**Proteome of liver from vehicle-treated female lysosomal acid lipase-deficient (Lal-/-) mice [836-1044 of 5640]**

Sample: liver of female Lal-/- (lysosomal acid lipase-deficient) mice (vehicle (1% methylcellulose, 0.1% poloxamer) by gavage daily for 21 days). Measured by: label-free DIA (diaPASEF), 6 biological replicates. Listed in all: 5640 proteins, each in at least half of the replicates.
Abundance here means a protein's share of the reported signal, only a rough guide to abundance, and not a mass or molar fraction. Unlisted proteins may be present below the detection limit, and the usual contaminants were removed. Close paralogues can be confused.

Symbol	Protein id	Amount (%)
Stip1	Q60864	0.024
Rala	P63321	0.024
Dnm1l	Q8K1M6	0.024
Serpina3k	P07759	0.024
Tmem205	Q91XE8	0.024
Gfus	P23591	0.024
Tagln	P37804	0.024
Zmpste24	Q80W54	0.024
Napsa	O09043	0.024
Scpep1	Q920A5	0.024
Jchain	P01592	0.024
Dync1h1	Q9JHU4	0.024
Pitpna	P53810	0.024
Prxl2a	Q9CYH2	0.024
Hibadh	Q99L13	0.024
Ldhb	P16125	0.024
Sts	P50427	0.024
Psmd13	Q9WVJ2	0.024
Mettl26	Q9DCS2	0.024
Ndufc2	Q9CQ54	0.024
Gm4952	Q5FW57	0.024
Ces1c	P23953	0.024
Serpina1d	Q00897	0.024
Atp1b3	P97370	0.024
Fetub	Q9QXC1	0.024
Glod4	Q9CPV4	0.023
Capns1	O88456	0.023
Mlec	Q6ZQI3	0.023
Adprh	P54923	0.023
Hnrnpa1	P49312	0.023
Ndufs3	Q9DCT2	0.023
Immt	Q8CAQ8	0.023
Eif1/Eif1b	P48024	0.023
Naxe	Q8K4Z3	0.023
Cisd1	Q91WS0	0.023
Ppp1r7	Q3UM45	0.023
Cyp2d9	P11714	0.023
Slc25a20	Q9Z2Z6	0.023
Man2b1	O09159	0.023
Uqcr10	Q8R1I1	0.023
Cbs	Q91WT9	0.023
Copb2	O55029	0.023
Acad9	Q8JZN5	0.023
Pgm2	Q7TSV4	0.022
Cyp2c29	Q64458	0.022
H2-K1	P01901	0.022
Spcs1	Q9D958	0.022
Eif2s2	Q99L45	0.022
Sqor	Q9R112	0.022
Map4	P27546	0.022
Mtatp8	P03930	0.022
Slc25a10	Q9QZD8	0.022
Hdgf	P51859	0.022
Rps24	P62849	0.022
Vac14	Q80WQ2	0.022
Acsl5	Q8JZR0	0.022
Rdh11	Q9QYF1	0.022
Hnrnpl	Q8R081	0.022
G3bp1	P97855	0.022
Pgm5	Q8BZF8	0.022
Hsd17b11	Q9EQ06	0.022
Ahsg	P29699	0.022
Lman1	Q9D0F3	0.022
Ugt2a3	Q8BWQ1	0.022
Lmnb1	P14733	0.022
Mecp2	Q9Z2D6	0.022
Anp32a	O35381	0.022
Fam162a	Q9D6U8	0.022
Gss	P51855	0.022
Naprt	Q8CC86	0.022
Stt3a	P46978	0.022
Sec31a	Q3UPL0	0.022
Akr7a2	Q8CG76	0.022
Ap2a2	P17427	0.022
Abat	P61922	0.022
Dhfr	P00375	0.022
Psmb6	Q60692	0.022
Impa1	O55023	0.022
Hcls1	P49710	0.022
Galk1	Q9R0N0	0.022
Rab5b	P61021	0.022
Bckdha	P50136	0.022
Surf4	Q64310	0.021
Prdx4	O08807	0.021
Stom	P54116	0.021
Mapk14	P47811	0.021
Cyp1a2	P00186	0.021
Nucb1	Q02819	0.021
Eif1ax	Q8BMJ3	0.021
Mpo	P11247	0.021
Tmbim6	Q9D2C7	0.021
Hebp1	Q9R257	0.021
Ndufa12	Q7TMF3	0.021
Pnkp	Q9JLV6	0.021
Sult1d1	Q3UZZ6	0.021
Cct7	P80313	0.021
Atp6v0d2	Q80SY3	0.021
Ranbp1	P34022	0.021
Rps26	P62855	0.021
Dcn	P28654	0.021
Blmh	Q8R016	0.021
Nipsnap3b	Q9CQE1	0.021
Tpt1	P63028	0.021
Acaa1b	Q8VCH0	0.021
Hsd17b6	Q9R092	0.021
Naca	P70670	0.021
Septin11	Q8C1B7	0.021
Aox3	G3X982	0.021
Scarb2	O35114	0.021
Sirpa	P97797	0.021
Ddb1	Q3U1J4	0.021
Pdlim1	O70400	0.021
Pafah1b1	P63005	0.021
Gatd3	Q9D172	0.021
Gm2a	Q60648	0.021
Gnb1	P62874	0.021
Psmd3	P14685	0.021
Ugt1a6	Q64435	0.021
Psmd8	Q9CX56	0.021
Ptms	Q9D0J8	0.021
Steap4	Q923B6	0.021
Grb2	Q60631	0.021
Rps29	P62274	0.02
Flnb	Q80X90	0.02
Npl	Q9DCJ9	0.02
Hsd17b8	P50171	0.02
Napa	Q9DB05	0.02
Dars1	Q922B2	0.02
Twf1	Q91YR1	0.02
Ambp	Q07456	0.02
C1qbp	O35658	0.02
Hspa1a	Q61696	0.02
Eprs1	Q8CGC7	0.02
Kras	P32883	0.02
Prkacb	P68181	0.02
Eloc	P83940	0.02
Capn2	O08529	0.02
Rpl36	P47964	0.02
Fmo3	P97501	0.02
Iars1	Q8BU30	0.02
Idh3a	Q9D6R2	0.02
Dnm2	P39054	0.02
Gpx4	O70325	0.02
Abhd12	Q99LR1	0.02
Slc4a1	P04919	0.02
Acot1	O55137	0.02
Sfxn1	Q99JR1	0.02
Rbbp7	Q60973	0.02
Tars1	Q9D0R2	0.02
Ctsh	P49935	0.02
Eif3j1/Eif3j2	Q3UGC7	0.02
Dpp7	Q9ET22	0.02
Gstt3	Q99L20	0.02
Lman2	Q9DBH5	0.02
Pip4k2a	O70172	0.02
Tmem43	Q9DBS1	0.02
Serpinh1	P19324	0.02
Tgfbi	P82198	0.02
Iyd	Q9DCX8	0.019
Gclm	O09172	0.019
Eif3f	Q9DCH4	0.019
Raly	Q64012	0.019
Aars1	Q8BGQ7	0.019
Atl3	Q91YH5	0.019
Iigp1	Q9QZ85	0.019
Bsg	P18572	0.019
Mapre1	Q61166	0.019
Ap3b1	Q9Z1T1	0.019
Psmc3	O88685	0.019
Gys2	Q8VCB3	0.019
Kars1	Q99MN1	0.019
Copb1	Q9JIF7	0.019
Naa50	Q6PGB6	0.019
Arhgap1	Q5FWK3	0.019
Ndufv2	Q9D6J6	0.019
Nmt1	O70310	0.019
Cand1	Q6ZQ38	0.019
Alad	P10518	0.019
Htatip2	Q9Z2G9	0.019
Eif4g1	Q6NZJ6	0.019
Tmpo	Q61029	0.019
Dock2	Q8C3J5	0.019
Cd47	Q61735	0.019
Lgals9	O08573	0.019
Vapb	Q9QY76	0.019
Pdia5	Q921X9	0.019
Chmp4b	Q9D8B3	0.019
Gstm4	Q8R5I6	0.019
Sec23a	Q01405	0.019
Nagk	Q9QZ08	0.018
Cyrib	Q921M7	0.018
Arl3	Q9WUL7	0.018
Sephs2	P97364	0.018
Kank2	Q8BX02	0.018
Pklr	P53657	0.018
Spcs3	Q6ZWQ7	0.018
Psmd2	Q8VDM4	0.018
Plekho2	Q8K124	0.018
Rars1	Q9D0I9	0.018
Cox6b1	P56391	0.018
Mylk	Q6PDN3	0.018
Icam1	P13597	0.018
Dpep1	P31428	0.018
Rab18	P35293	0.018
Prcp	Q7TMR0	0.018
Stat1	P42225	0.018
Apool	Q78IK4	0.018
Isca2	Q9DCB8	0.018
Cpq	Q9WVJ3	0.018